Title: Mus musculus Xk, Endoplasmic reticulum membrane adapter protein XK

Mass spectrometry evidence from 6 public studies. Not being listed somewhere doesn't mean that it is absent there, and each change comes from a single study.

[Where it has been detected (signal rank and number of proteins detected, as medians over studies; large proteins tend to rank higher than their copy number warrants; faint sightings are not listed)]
• dentate gyrus: rank 680 of 4700 (1 study)
• striatum: rank 3300 of 7800 (1 study)
• hippocampus: rank 5500 of 8400 (1 study)
• thalamus: rank 5800 of 8800 (1 study)

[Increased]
• brain of C57BL/6J mice; 4 weeks vs 1 week of age: 2.1x (n=9)

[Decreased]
• EpCAM+ colonic epithelial cells sorted from distal colon of C57BL/6 mice; wild-type C. rodentium-attached cells (6 dpi) vs uninfected: 1.4x (n=3)
• EpCAM+ colonic epithelial cells sorted from distal colon of C57BL/6 mice; CRM12 C. rodentium-attached cells (6 dpi) vs uninfected: 1.4x (n=3)
• spleen of C57BL/6J mice; 4 weeks vs 1 week of age: 2.1x (n=10)